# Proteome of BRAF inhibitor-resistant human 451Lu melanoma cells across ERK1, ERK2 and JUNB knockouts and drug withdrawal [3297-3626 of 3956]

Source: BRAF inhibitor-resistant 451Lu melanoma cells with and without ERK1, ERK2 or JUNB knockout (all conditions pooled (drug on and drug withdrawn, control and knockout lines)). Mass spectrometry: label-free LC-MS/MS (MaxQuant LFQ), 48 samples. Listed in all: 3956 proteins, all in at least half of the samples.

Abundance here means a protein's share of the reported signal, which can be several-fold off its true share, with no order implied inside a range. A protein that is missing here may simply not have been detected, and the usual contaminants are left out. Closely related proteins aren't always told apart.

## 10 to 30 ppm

| Gene | Protein id |
| --- | --- |
| ABCB6 | Q9NP58 |
| ABHD14B | Q96IU4 |
| ACTR5 | Q9H9F9 |
| ADAM10 | O14672 |
| ADPRS | Q9NX46 |
| AGRN | O00468 |
| AKAP13 | Q12802 |
| AKT1 | P31749 |
| ALDH1L1 | O75891 |
| ALG1 | Q9BT22 |
| ALG5 | Q9Y673 |
| ANGPTL2 | Q9UKU9 |
| ANO10 | Q9NW15 |
| APOOL | Q6UXV4 |
| APRT | P07741 |
| ARFRP1 | Q13795 |
| ARHGAP5 | Q13017 |
| ASCC2 | Q9H1I8 |
| ATE1 | O95260 |
| ATF7IP | Q6VMQ6 |
| ATP11A | P98196 |
| BCAT2 | O15382 |
| BCKDK | O14874 |
| BCS1L | Q9Y276 |
| BORCS6 | Q96GS4 |
| BRAT1 | Q6PJG6 |
| C5orf22 | Q49AR2 |
| CAMK2G | Q13555 |
| CCPG1 | Q9ULG6 |
| CD276 | Q5ZPR3 |
| CD99L2 | Q8TCZ2 |
| CDK4 | P11802 |
| CENPC | Q03188 |
| CHKA | P35790 |
| CHMP2A | O43633 |
| CHMP7 | Q8WUX9 |
| CNRIP1 | Q96F85 |
| COMMD4 | Q9H0A8 |
| COMMD8 | Q9NX08 |
| COPS7A | Q9UBW8 |
| COX11 | Q9Y6N1 |
| CRAT | P43155 |
| CRYZL1 | O95825 |
| CSNK1D | P48730 |
| CWF19L1 | Q69YN2 |
| D2HGDH | Q8N465 |
| DCAF7 | P61962 |
| DCP1A | Q9NPI6 |
| DCTN6 | O00399 |
| DCUN1D1 | Q96GG9 |
| DDAH2 | O95865 |
| DDX20 | Q9UHI6 |
| DDX31 | Q9H8H2 |
| DDX55 | Q8NHQ9 |
| DENND10/DENND10P1 | Q8TCE6 |
| DHX33 | Q9H6R0 |
| DNAJB12 | Q9NXW2 |
| DNASE2 | O00115 |
| DOHH | Q9BU89 |
| DRG2 | P55039 |
| DVL2 | O14641 |
| ECT2 | Q9H8V3 |
| EGLN1 | Q9GZT9 |
| EMC3 | Q9P0I2 |
| ENY2 | Q9NPA8 |
| EXOC1 | Q9NV70 |
| EXOC5 | O00471 |
| EXOSC8 | Q96B26 |
| FBXO7 | Q9Y3I1 |
| FN3K | Q9H479 |
| FNBP4 | Q8N3X1 |
| FNTA | P49354 |
| FOXK2 | Q01167 |
| FUCA2 | Q9BTY2 |
| FXN | Q16595 |
| GABPA | Q06546 |
| GATB | O75879 |
| GDAP2 | Q9NXN4 |
| GFER | P55789 |
| GGA1 | Q9UJY5 |
| GNE | Q9Y223 |
| GNL1 | P36915 |
| GPC1 | P35052 |
| GPR89B/GPR89A | P0CG08 |
| GTF2A1 | P52655 |
| GTSE1 | Q9NYZ3 |
| GUF1 | Q8N442 |
| GYS1 | P13807 |
| HDDC2 | Q7Z4H3 |
| HEATR3 | Q7Z4Q2 |
| HEATR5B | Q9P2D3 |
| HIRA | P54198 |
| HPF1 | Q9NWY4 |
| HS2ST1 | Q7LGA3 |
| HYPK | Q9NX55 |
| IFIT1 | P09914 |
| IFIT5 | Q13325 |
| INPP1 | P49441 |
| INPP4B | O15327 |
| INTS2 | Q9H0H0 |
| ISOC1 | Q96CN7 |
| ISY1 | Q9ULR0 |
| ITPRID2 | P28290 |
| IVNS1ABP | Q9Y6Y0 |
| KIAA0930 | Q6ICG6 |
| KIF11 | P52732 |
| KIRREL1 | Q96J84 |
| KYAT3 | Q6YP21 |
| LAMA1 | P25391 |
| LAMA2 | P24043 |
| LMBR1 | Q8WVP7 |
| LRRC8D | Q7L1W4 |
| LSM3 | P62310 |
| MACO1 | Q8N5G2 |
| MBD1 | Q9UIS9 |
| MCL1 | Q07820 |
| MCOLN1 | Q9GZU1 |
| MEAK7 | Q6P9B6 |
| MED14 | O60244 |
| METTL15 | A6NJ78 |
| MFSD12 | Q6NUT3 |
| MGA | Q8IWI9 |
| MGRN1 | O60291 |
| MIDEAS | Q6PJG2 |
| MIGA1 | Q8NAN2 |
| MINPP1 | Q9UNW1 |
| MPC2 | O95563 |
| MPHOSPH8 | Q99549 |
| MRPL28 | Q13084 |
| MRPS21 | P82921 |
| MRPS26 | Q9BYN8 |
| MTA1 | Q13330 |
| MTIF2 | P46199 |
| MTMR10 | Q9NXD2 |
| MTR | Q99707 |
| NAV1 | Q8NEY1 |
| NDUFA11 | Q86Y39 |
| NDUFB6 | O95139 |
| NDUFB8 | O95169 |
| NMNAT1 | Q9HAN9 |
| NOA1 | Q8NC60 |
| NRBP1 | Q9UHY1 |
| NSRP1 | Q9H0G5 |
| NSUN4 | Q96CB9 |
| NTHL1 | P78549 |
| NUBP2 | Q9Y5Y2 |
| NUDT19 | A8MXV4 |
| ORC3 | Q9UBD5 |
| OSBPL10 | Q9BXB5 |
| OSBPL1A | Q9BXW6 |
| OSBPL2 | Q9H1P3 |
| OTUD7B | Q6GQQ9 |
| OVCA2 | Q8WZ82 |
| OXA1L | Q15070 |
| PAIP2 | Q9BPZ3 |
| PANK4 | Q9NVE7 |
| PARD3 | Q8TEW0 |
| PATZ1 | Q9HBE1 |
| PEX3 | P56589 |
| PEX6 | Q13608 |
| PHPT1 | Q9NRX4 |
| PIP4K2B | P78356 |
| PIP5K1A | Q99755 |
| PLAT | P00750 |
| PLPP2 | O43688 |
| PLS1 | Q14651 |
| POGK | Q9P215 |
| POGLUT1 | Q8NBL1 |
| POU2F1 | P14859 |
| PPP6R2 | O75170 |
| PRMT3 | O60678 |
| PRPF18 | Q99633 |
| PRR11 | Q96HE9 |
| PRUNE1 | Q86TP1 |
| PSMA3 | P25788 |
| PSME3IP1 | Q9GZU8 |
| PTGR1 | Q14914 |
| PTPN2 | P17706 |
| PTPRA | P18433 |
| PWP1 | Q13610 |
| PXN | P49023 |
| QRICH1 | Q2TAL8 |
| QRSL1 | Q9H0R6 |
| QTRT1 | Q9BXR0 |
| RAB12 | Q6IQ22 |
| RAB2B | Q8WUD1 |
| RABGAP1 | Q9Y3P9 |
| RALGAPB | Q86X10 |
| RANBP9 | Q96S59 |
| RAPGEF6 | Q8TEU7 |
| RB1 | P06400 |
| RBPMS | Q93062 |
| RDH14 | Q9HBH5 |
| REPS1 | Q96D71 |
| RIDA | P52758 |
| RILPL1 | Q5EBL4 |
| RNASET2 | O00584 |
| RNF121/RNF175 | Q9H920 |
| RNF214 | Q8ND24 |
| RPF1 | Q9H9Y2 |
| RPH3AL | Q9UNE2 |
| RSBN1 | Q5VWQ0 |
| RTN4IP1 | Q8WWV3 |
| SBNO1 | A3KN83 |
| SCARB1 | Q8WTV0 |
| SCFD2 | Q8WU76 |
| SCLY | Q96I15 |
| SEC11C | Q9BY50 |
| SEC14L2 | O76054 |
| SEC24B | O95487 |
| SEC24D | O94855 |
| SENP3 | Q9H4L4 |
| SERINC3 | Q13530 |
| SGO2 | Q562F6 |
| SHPK | Q9UHJ6 |
| SHQ1 | Q6PI26 |
| SIN3B | O75182 |
| SIRT5 | Q9NXA8 |
| SLAIN2 | Q9P270 |
| SLC12A9 | Q9BXP2 |
| SLC25A10 | Q9UBX3 |
| SLC31A1 | O15431 |
| SLC35B2 | Q8TB61 |
| SLC38A10 | Q9HBR0 |
| SLC5A6 | Q9Y289 |
| SLU7 | O95391 |
| SLX9 | Q9NSI2 |
| SMARCA2 | P51531 |
| SMTN | P53814 |
| SNCB | Q16143 |
| SNX12 | Q9UMY4 |
| SOX30 | O94993 |
| SPAG5 | Q96R06 |
| SPNS1 | Q9H2V7 |
| SPRY4 | Q9C004 |
| SPRYD7 | Q5W111 |
| SQLE | Q14534 |
| SRBD1 | Q8N5C6 |
| STAMBP | O95630 |
| STARD3NL | O95772 |
| STAT2 | P52630 |
| STX10 | O60499 |
| SURF4 | O15260 |
| SURF6 | O75683 |
| SWAP70 | Q9UH65 |
| SYNJ1 | O43426 |
| SYPL1 | Q16563 |
| TAOK1 | Q7L7X3 |
| TAOK3 | Q9H2K8 |
| TBC1D16 | Q8TBP0 |
| TBC1D20 | Q96BZ9 |
| TBC1D24 | Q9ULP9 |
| TBC1D5 | Q92609 |
| TCF25 | Q9BQ70 |
| TET1 | Q8NFU7 |
| THOC5 | Q13769 |
| THYN1 | Q9P016 |
| TIMELESS | Q9UNS1 |
| TKFC | Q3LXA3 |
| TLE3 | Q04726 |
| TLN2 | Q9Y4G6 |
| TMEM161B | Q8NDZ6 |
| TMEM237 | Q96Q45 |
| TPMT | P51580 |
| TSR3 | Q9UJK0 |
| TTI2 | Q6NXR4 |
| TXNDC15 | Q96J42 |
| TYW1/TYW1B | Q9NV66 |
| UACA | Q9BZF9 |
| UBE2H | P62256 |
| UBIAD1 | Q9Y5Z9 |
| UBLCP1 | Q8WVY7 |
| UCHL3 | P15374 |
| UFC1 | Q9Y3C8 |
| UNG | P13051 |
| USP28 | Q96RU2 |
| USP32 | Q8NFA0 |
| USP33 | Q8TEY7 |
| VARS2 | Q5ST30 |
| VPS11 | Q9H270 |
| VPS37A | Q8NEZ2 |
| VPS51 | Q9UID3 |
| VPS53 | Q5VIR6 |
| VWA8 | A3KMH1 |
| WDR48 | Q8TAF3 |
| WLS | Q5T9L3 |
| YTHDC1 | Q96MU7 |
| ZC3H8 | Q8N5P1 |
| ZCCHC10 | Q8TBK6 |
| ZHX1 | Q9UKY1 |
| ZNF622 | Q969S3 |

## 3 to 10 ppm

| Gene name | Protein id |
| --- | --- |
| ANXA4 | P09525 |
| APOO | Q9BUR5 |
| ARMT1 | Q9H993 |
| ATG9A | Q7Z3C6 |
| ATP1B1 | P05026 |
| CHD1L | Q86WJ1 |
| CLEC11A | Q9Y240 |
| CNOT10 | Q9H9A5 |
| DSCC1 | Q9BVC3 |
| FOXK1 | P85037 |
| FRMD6 | Q96NE9 |
| GALK1 | P51570 |
| IRF2BP1 | Q8IU81 |
| ITPR3 | Q14573 |
| LRRC41 | Q15345 |
| MERTK | Q12866 |
| MRRF | Q96E11 |
| MSRA | Q9UJ68 |
| NDUFV3 | P56181 |
| NELFA | Q9H3P2 |
| PGRMC1 | O00264 |
| POLR3F | Q9H1D9 |
| PRKAR1B | P31321 |
| PRKCZ | Q05513 |
| RAB24 | Q969Q5 |
| RELA | Q04206 |
| SFSWAP | Q12872 |
| SLC25A4 | P12235 |
| SLC29A1 | Q99808 |
| SLC39A10 | Q9ULF5 |
| SORBS3 | O60504 |
| SUZ12 | Q15022 |
| TMED3 | Q9Y3Q3 |
| TONSL | Q96HA7 |
| TRIM47 | Q96LD4 |
| VPS37B | Q9H9H4 |
| XPOT | O43592 |
| YJU2 | Q9BW85 |
| ZHX3 | Q9H4I2 |